Title: RPL8B Large ribosomal subunit protein eL8B in Saccharomyces cerevisiae

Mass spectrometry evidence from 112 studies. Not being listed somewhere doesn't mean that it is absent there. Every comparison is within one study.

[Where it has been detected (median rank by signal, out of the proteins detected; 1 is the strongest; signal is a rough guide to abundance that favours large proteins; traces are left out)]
cultured cells; rank 110 of 2800 (93 studies, middle half 31 to 260)
colonies; rank 160 of 2500 (1 study)
meiotic cells; rank 490 of 2600 (1 study)

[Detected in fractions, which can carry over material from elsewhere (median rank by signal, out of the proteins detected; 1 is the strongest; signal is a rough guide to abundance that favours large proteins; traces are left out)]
cultured cells, 78,000 g pellet; rank 6 of 2800 (1 study)
cultured cells, 24,000 g pellet; rank 8 of 3400 (1 study)
cultured cells, 12,000 g pellet; rank 18 of 3600 (1 study)
cultured cells, 6,000 g pellet; rank 24 of 4000 (1 study)
cultured cells, size-exclusion fraction 5 (high molecular weight); rank 10 of 610 (1 study)
cultured cells, size-exclusion fraction 6 (high molecular weight); rank 10 of 580 (1 study)
cultured cells, 1,000 g pellet; rank 30 of 3900 (1 study)
cultured cells, cytosol; rank 28 of 2600 (1 study)
cultured cells, 3,000 g pellet; rank 37 of 3900 (1 study)
cultured cells, soluble fraction; rank 37 of 2200 (4 studies, 30 to 120)
cultured cells, insoluble fraction; rank 50 of 3000 (2 studies, 18 to 82)
cultured cells, chromatin; rank 67 of 4300 (2 studies, 18 to 120)
cultured cells, nucleus; rank 62 of 3400 (2 studies, 50 to 75)
cultured cells, vacuoles; rank 73 of 1200 (3 studies, 57 to 87)
cultured cells, ribosomes; rank 100 of 1900 (1 study)
cultured cells, pellet fraction (high molecular weight complexes); rank 90 of 830 (1 study)
cultured cells, polysome fraction F4; rank 94 of 810 (1 study)
cultured cells, monosome fraction F1; rank 110 of 1000 (1 study)
cultured cells, polysome fraction F3; rank 98 of 840 (1 study)
cultured cells, heavy polysome fraction F5; rank 96 of 680 (1 study)
cultured cells, polysome fraction F2 (disomes); rank 130 of 920 (1 study)
cultured cells, mitochondria; rank 330 of 3500 (2 studies, 100 to 560)

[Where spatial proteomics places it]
ribosome; yeast cells

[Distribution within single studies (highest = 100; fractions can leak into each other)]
fractions of cultured cells: crude membranes 100, whole 54, carbonate-washed membranes 25, ER membranes, Rtn1 immunoisolation 17
fractions of cultured cells: 100 kDa filter retentate 100, 50 kDa filter retentate 5, 30 kDa filter retentate 3
fractions of cultured cells: 78,000 g pellet 100, 24,000 g pellet 37, cytosol 28, 12,000 g pellet 21, down to 6,000 g pellet 15

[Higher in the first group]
sucrose gradient fractions of formaldehyde-crosslinked cytoplasmic extracts from Saccharomyces cerevisiae BY4741 cells; 0.45 mM H2O2 (15 min) vs untreated, monosome fraction: 8.9x (n=4)
sucrose gradient fractions of formaldehyde-crosslinked cytoplasmic extracts from Saccharomyces cerevisiae BY4741 cells; 10 mM 3-AT (15 min) vs untreated, monosome fraction: 11x (n=4)
Saccharomyces cerevisiae cells; 2 h recovery vs YPE growth, wild type: 1.6x (n=3)

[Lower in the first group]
wild-type Saccharomyces cerevisiae cells grown in SCD medium; tunicamycin (4 h) vs untreated: 1.6x (n=4)
soluble fraction of Saccharomyces cerevisiae cultures; 37 °C for 30 min then recovery at 25 °C vs 25 °C: 1.9x (n=3)
soluble fraction of Saccharomyces cerevisiae cultures; 42 °C for 30 min then recovery at 25 °C vs 25 °C: 2.2x (n=3)
Saccharomyces cerevisiae cells; 42 °C for 60 min vs 25 °C, Hsf1-depleted Msn2/4-deleted cells: 2.3x (n=3)
Saccharomyces cerevisiae cells; 37 °C for 60 min vs 25 °C, Hsf1-depleted Msn2/4-deleted cells: 1.6x (n=3)
Saccharomyces cerevisiae cells; Hsf1 depletion with Msn2/Msn4 deletion vs wild type, at 37 °C for 60 min: 1.6x (n=3)
diploid SK1 budding yeast cells; 10 h vs 0 h in sporulation medium: 1.6x (n=3)
whole-cell homogenate of Saccharomyces cerevisiae (strain SSY122) cells grown in SCD medium; 8 mM DTT (2 h) vs untreated: 1.8x (n=3)
whole-cell homogenate of Saccharomyces cerevisiae (strain SSY122) cells grown in SCD medium; 2 ug/ml tunicamycin (3 h) vs untreated: 1.7x (n=3)
Saccharomyces cerevisiae cells; ethanol vs glucose as carbon source, wild type: 1.9x (n=4)

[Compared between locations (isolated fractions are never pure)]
high-speed sedimentation fractions of cross-linked lysate of Saccharomyces cerevisiae cells expressing Myc-tagged Tpk3; pellet vs supernatant fraction, unstressed: 2.9x lower (n=3)

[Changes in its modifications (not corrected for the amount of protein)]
S121 phosphorylation (P29453): Saccharomyces cerevisiae BY4741 cells; starvation vs exponential growth: 8.1x lower (n=2)
S126 phosphorylation (P29453): Saccharomyces cerevisiae cells grown in SD medium; 8 days of starvation vs exponential growth, both untreated: quantified only in day 8 untreated (n=3)
S126 phosphorylation (P29453): Saccharomyces cerevisiae BY4741 cells; starvation vs exponential growth: 1.8x higher (n=2)